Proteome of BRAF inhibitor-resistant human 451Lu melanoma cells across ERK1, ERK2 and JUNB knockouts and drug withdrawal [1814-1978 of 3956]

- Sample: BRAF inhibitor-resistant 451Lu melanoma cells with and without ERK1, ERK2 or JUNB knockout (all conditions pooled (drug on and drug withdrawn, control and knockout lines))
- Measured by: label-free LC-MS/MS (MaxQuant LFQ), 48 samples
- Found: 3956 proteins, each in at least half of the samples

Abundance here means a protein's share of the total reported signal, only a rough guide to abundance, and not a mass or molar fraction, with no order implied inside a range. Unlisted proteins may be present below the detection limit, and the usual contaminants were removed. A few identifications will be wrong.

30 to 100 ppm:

| symbol | accession | description |
| --- | --- | --- |
| AASDHPPT | Q9NRN7 | L-aminoadipate-semialdehyde dehydrogenase-phosphopantetheinyl transferase |
| ACADSB | P45954 | Short/branched chain specific acyl-CoA dehydrogenase, mitochondrial |
| ACSL4 | O60488 | Long-chain-fatty-acid--CoA ligase 4 |
| ADGRG1 | Q9Y653 | Adhesion G-protein coupled receptor G1 |
| AKAP1 | Q92667 | A-kinase anchor protein 1, mitochondrial |
| AKAP8L | Q9ULX6 | A-kinase anchor protein 8-like |
| ANKFY1 | Q9P2R3 | Rabankyrin-5 |
| ANKRD44 | Q8N8A2 | Serine/threonine-protein phosphatase 6 regulatory ankyrin repeat subunit B |
| ANXA11 | P50995 | Annexin A11 |
| ANXA7 | P20073 | Annexin A7 |
| APOBEC3C | Q9NRW3 | DNA dC->dU-editing enzyme APOBEC-3C |
| ARFGEF1 | Q9Y6D6 | Brefeldin A-inhibited guanine nucleotide-exchange protein 1 |
| ARHGAP17 | Q68EM7 | Rho GTPase-activating protein 17 |
| ARPC5L | Q9BPX5 | Actin-related protein 2/3 complex subunit 5-like protein |
| ASNS | P08243 | Asparagine synthetase [glutamine-hydrolyzing] |
| BUD31 | P41223 | Protein BUD31 homolog |
| BYSL | Q13895 | Bystin |
| CARHSP1 | Q9Y2V2 | Calcium-regulated heat-stable protein 1 |
| CCDC86 | Q9H6F5 | Coiled-coil domain-containing protein 86 |
| CDKN2AIPNL | Q96HQ2 | CDKN2AIP N-terminal-like protein |
| CERS2 | Q96G23 | Ceramide synthase 2 |
| CHAF1B | Q13112 | Chromatin assembly factor 1 subunit B |
| CHERP | Q8IWX8 | Calcium homeostasis endoplasmic reticulum protein |
| CIT | O14578 | Citron Rho-interacting kinase |
| CKB | P12277 | Creatine kinase B-type |
| COIL | P38432 | Coilin |
| COX6B1 | P14854 | Cytochrome c oxidase subunit 6B1 |
| CRACD | Q6ZU35 | Capping protein-inhibiting regulator of actin dynamics |
| CREB1 | P16220 | Cyclic AMP-responsive element-binding protein 1 |
| CST3 | P01034 | Cystatin-C |
| CTSA | P10619 | Lysosomal protective protein |
| CUX1 | P39880 | Homeobox protein cut-like 1 |
| CYP27A1 | Q02318 | Sterol 26-hydroxylase, mitochondrial |
| CYP51A1 | Q16850 | Lanosterol 14-alpha demethylase |
| DCPS | Q96C86 | m7GpppX diphosphatase |
| DDX19A | Q9NUU7 | ATP-dependent RNA helicase DDX19A |
| DENR | O43583 | Density-regulated protein |
| DHX36 | Q9H2U1 | ATP-dependent DNA/RNA helicase DHX36 |
| DNAJA2 | O60884 | DnaJ homolog subfamily A member 2 |
| DOCK5 | Q9H7D0 | Dedicator of cytokinesis protein 5 |
| DTD1 | Q8TEA8 | D-aminoacyl-tRNA deacylase 1 |
| EDF1 | O60869 | Endothelial differentiation-related factor 1 |
| ELOA | Q14241 | Elongin-A |
| ENAH | Q8N8S7 | Protein enabled homolog |
| EPHX1 | P07099 | Epoxide hydrolase 1 |
| ERGIC3 | Q9Y282 | Endoplasmic reticulum-Golgi intermediate compartment protein 3 |
| FAM114A1 | Q8IWE2 | Protein NOXP20 |
| FASTKD2 | Q9NYY8 | FAST kinase domain-containing protein 2, mitochondrial |
| FBLL1 | A6NHQ2 | RNA 2'-O-methyltransferase FBLL1 |
| FKBP15 | Q5T1M5 | FK506-binding protein 15 |
| FUNDC2 | Q9BWH2 | FUN14 domain-containing protein 2 |
| GCC2 | Q8IWJ2 | GRIP and coiled-coil domain-containing protein 2 |
| GLYR1 | Q49A26 | Cytokine-like nuclear factor N-PAC |
| GOT1 | P17174 | Aspartate aminotransferase, cytoplasmic |
| GSK3B | P49841 | Glycogen synthase kinase-3 beta |
| GTF2B | Q00403 | Transcription initiation factor IIB |
| GTF2F1 | P35269 | General transcription factor IIF subunit 1 |
| GTF3C3 | Q9Y5Q9 | General transcription factor 3C polypeptide 3 |
| HAGH | Q16775 | Hydroxyacylglutathione hydrolase, mitochondrial |
| HBS1L | Q9Y450 | HBS1-like protein |
| HELLS | Q9NRZ9 | Lymphoid-specific helicase |
| HELZ | P42694 | Probable helicase with zinc finger domain |
| IGF2BP1 | Q9NZI8 | Insulin-like growth factor 2 mRNA-binding protein 1 |
| IMPDH1 | P20839 | Inosine-5'-monophosphate dehydrogenase 1 |
| INTS14 | Q96SY0 | Integrator complex subunit 14 |
| ITPA | Q9BY32 | Inosine triphosphate pyrophosphatase |
| JPT2 | Q9H910 | Jupiter microtubule associated homolog 2 |
| KANK1 | Q14678 | KN motif and ankyrin repeat domain-containing protein 1 |
| KIF3A | Q9Y496 | Kinesin-like protein KIF3A |
| KNOP1 | Q1ED39 | Lysine-rich nucleolar protein 1 |
| LARP7 | Q4G0J3 | La-related protein 7 |
| LBR | Q14739 | Delta(14)-sterol reductase LBR |
| MAP2K1 | Q02750 | Dual specificity mitogen-activated protein kinase kinase 1 |
| METAP2 | P50579 | Methionine aminopeptidase 2 |
| MFN1 | Q8IWA4 | Mitofusin-1 |
| MRPL24 | Q96A35 | Large ribosomal subunit protein uL24m |
| MRPL27 | Q9P0M9 | Large ribosomal subunit protein bL27m |
| MRPL46 | Q9H2W6 | Large ribosomal subunit protein mL46 |
| MRPL49 | Q13405 | Large ribosomal subunit protein mL49 |
| MRPS30 | Q9NP92 | Large ribosomal subunit protein mL65 |
| MRPS5 | P82675 | Small ribosomal subunit protein uS5m |
| MTHFD1L | Q6UB35 | Monofunctional C1-tetrahydrofolate synthase, mitochondrial |
| NAE1 | Q13564 | NEDD8-activating enzyme E1 regulatory subunit |
| NBN | O60934 | Nibrin |
| NDUFA7 | O95182 | NADH dehydrogenase [ubiquinone] 1 alpha subcomplex subunit 7 |
| NDUFB11 | Q9NX14 | NADH dehydrogenase [ubiquinone] 1 beta subcomplex subunit 11, mitochondrial |
| NEMF | O60524 | Ribosome quality control complex subunit NEMF |
| NGDN | Q8NEJ9 | Neuroguidin |
| NOC2L | Q9Y3T9 | Nucleolar complex protein 2 homolog |
| NPC2 | P61916 | NPC intracellular cholesterol transporter 2 |
| NUMB | P49757 | Protein numb homolog |
| NUP35 | Q8NFH5 | Nucleoporin NUP35 |
| NUP37 | Q8NFH4 | Nucleoporin Nup37 |
| OSBPL9 | Q96SU4 | Oxysterol-binding protein-related protein 9 |
| PAFAH1B2 | P68402 | Platelet-activating factor acetylhydrolase IB subunit alpha2 |
| PAPSS2 | O95340 | Bifunctional 3'-phosphoadenosine 5'-phosphosulfate synthase 2 |
| PARVA | Q9NVD7 | Alpha-parvin |
| PARVB | Q9HBI1 | Beta-parvin |
| PCYT1A | P49585 | Choline-phosphate cytidylyltransferase A |
| PDCL3 | Q9H2J4 | Phosducin-like protein 3 |
| PDXK | O00764 | Pyridoxal kinase |
| PGM2 | Q96G03 | Phosphopentomutase |
| PHF14 | O94880 | PHD finger protein 14 |
| PIN1 | Q13526 | Peptidyl-prolyl cis-trans isomerase NIMA-interacting 1 |
| PINX1 | Q96BK5 | PIN2/TERF1-interacting telomerase inhibitor 1 |
| PLEKHA5 | Q9HAU0 | Pleckstrin homology domain-containing family A member 5 |
| POLR1C | O15160 | DNA-directed RNA polymerases I and III subunit RPAC1 |
| POLR2C | P19387 | DNA-directed RNA polymerase II subunit RPB3 |
| PREP | P48147 | Prolyl endopeptidase |
| PRKACB | P22694 | cAMP-dependent protein kinase catalytic subunit beta |
| PRPF4 | O43172 | U4/U6 small nuclear ribonucleoprotein Prp4 |
| PRPS1 | P60891 | Ribose-phosphate pyrophosphokinase 1 |
| PSMG1 | O95456 | Proteasome assembly chaperone 1 |
| PTK2 | Q05397 | Focal adhesion kinase 1 |
| RBM12B | Q8IXT5 | RNA-binding protein 12B |
| RBM17 | Q96I25 | Splicing factor 45 |
| RBM27 | Q9P2N5 | RNA-binding protein 27 |
| RCL1 | Q9Y2P8 | RNA 3'-terminal phosphate cyclase-like protein |
| RIOK1 | Q9BRS2 | Serine/threonine-protein kinase RIO1 |
| RPS15 | P62841 | Small ribosomal subunit protein uS19 |
| RPS6KA1 | Q15418 | Ribosomal protein S6 kinase alpha-1 |
| RRP15 | Q9Y3B9 | RRP15-like protein |
| RTF2 | Q9BY42 | Replication termination factor 2 |
| RUSF1 | Q96GQ5 | RUS family member 1 |
| SCYL1 | Q96KG9 | N-terminal kinase-like protein |
| SDAD1 | Q9NVU7 | Protein SDA1 homolog |
| SEC62 | Q99442 | Translocation protein SEC62 |
| SH3GL1 | Q99961 | Endophilin-A2 |
| SLC16A3 | O15427 | Monocarboxylate transporter 4 |
| SLC20A1 | Q8WUM9 | Sodium-dependent phosphate transporter 1 |
| SMARCA1 | P28370 | SWI/SNF-related matrix-associated actin-dependent regulator of chromatin subfamily A member 1 |
| SNX9 | Q9Y5X1 | Sorting nexin-9 |
| SPECC1L | Q69YQ0 | Cytospin-A |
| SPTLC1 | O15269 | Serine palmitoyltransferase 1 |
| SRSF11 | Q05519 | Serine/arginine-rich splicing factor 11 |
| STRN3 | Q13033 | Striatin-3 |
| SYNE1 | Q8NF91 | Nesprin-1 |
| TARS2 | Q9BW92 | Threonine--tRNA ligase, mitochondrial |
| TASOR | Q9UK61 | Protein TASOR |
| TFB1M | Q8WVM0 | Dimethyladenosine transferase 1, mitochondrial |
| TIGAR | Q9NQ88 | Fructose-2,6-bisphosphatase TIGAR |
| TM9SF2 | Q99805 | Transmembrane 9 superfamily member 2 |
| TMEM214 | Q6NUQ4 | Transmembrane protein 214 |
| TMOD3 | Q9NYL9 | Tropomodulin-3 |
| TRABD | Q9H4I3 | TraB domain-containing protein |
| TRIM33 | Q9UPN9 | E3 ubiquitin-protein ligase TRIM33 |
| TRMT2A | Q8IZ69 | tRNA (uracil-5-)-methyltransferase homolog A |
| TST | Q16762 | Thiosulfate sulfurtransferase |
| TTC4 | O95801 | Tetratricopeptide repeat protein 4 |
| TXNDC17 | Q9BRA2 | Thioredoxin domain-containing protein 17 |
| UBE2K | P61086 | Ubiquitin-conjugating enzyme E2 K |
| UBE2S | Q16763 | Ubiquitin-conjugating enzyme E2 S |
| URB1 | O60287 | Nucleolar pre-ribosomal-associated protein 1 |
| USP14 | P54578 | Ubiquitin carboxyl-terminal hydrolase 14 |
| UTP4 | Q969X6 | U3 small nucleolar RNA-associated protein 4 homolog |
| VPS26A | O75436 | Vacuolar protein sorting-associated protein 26A |
| VPS45 | Q9NRW7 | Vacuolar protein sorting-associated protein 45 |
| VPS4A | Q9UN37 | Vacuolar protein sorting-associated protein 4A |
| WASHC4 | Q2M389 | WASH complex subunit 4 |
| WDR26 | Q9H7D7 | WD repeat-containing protein 26 |
| WDR46 | O15213 | WD repeat-containing protein 46 |
| WDR74 | Q6RFH5 | WD repeat-containing protein 74 |
| WDR91 | A4D1P6 | WD repeat-containing protein 91 |
| XPNPEP3 | Q9NQH7 | Xaa-Pro aminopeptidase 3 |
| YKT6 | O15498 | Synaptobrevin homolog YKT6 |